**ETFQO – Electron transfer flavoprotein-ubiquinone oxidoreductase, mitochondrial, Arabidopsis thaliana**

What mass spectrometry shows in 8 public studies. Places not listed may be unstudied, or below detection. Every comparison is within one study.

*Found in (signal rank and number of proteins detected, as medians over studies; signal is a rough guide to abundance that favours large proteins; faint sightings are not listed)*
* seed [no. 2600 of 7800 (1 study)]
* seedling [no. 2600 of 4800 (4 studies, 1500 to 4600)]

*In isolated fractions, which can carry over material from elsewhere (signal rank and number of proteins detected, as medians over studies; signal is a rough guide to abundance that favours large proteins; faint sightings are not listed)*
* seed, polysomes [no. 1400 of 5300 (1 study)]
* seed, monosomes [no. 1800 of 6300 (1 study)]

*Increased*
* Cvi-0 vs Col-0, imbibed seeds, monosomal fraction — seeds of Arabidopsis thaliana accession Cvi-0 vs seeds of Arabidopsis thaliana accession Col-0 — 3x (n=3)
* carbon starvation vs control with carbon — Arabidopsis thaliana Col-0 plants — 3.9x (n=4)
* carbon starvation vs control with carbon, in atg5 knockout — Arabidopsis thaliana plants — 9.9x (n=4)
* carbon starvation vs control with carbon, in atg7 knockout — Arabidopsis thaliana plants — 9x (n=4)
* carbon starvation vs control with carbon, in atg8 nine-gene mutant — Arabidopsis thaliana plants — 7.9x (n=4)

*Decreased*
* nitrogen starvation vs control with nitrogen — Arabidopsis thaliana Col-0 plants — 2.9x (n=4)
* nitrogen starvation vs control with nitrogen, in atg5 knockout — Arabidopsis thaliana plants — 3x (n=4)
* nitrogen starvation vs control with nitrogen, in atg7 knockout — Arabidopsis thaliana plants — 5.9x (n=4)
* nitrogen starvation vs control with nitrogen, in atg8 nine-gene mutant — Arabidopsis thaliana plants — 5.8x (n=4)

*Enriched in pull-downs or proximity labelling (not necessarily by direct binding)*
* mRACE pull-down of MTF-labelled mitochondria vs wild-type negative control, root cultures — mRACE affinity purifications from Arabidopsis thaliana root cultures — 2.2x (n=3)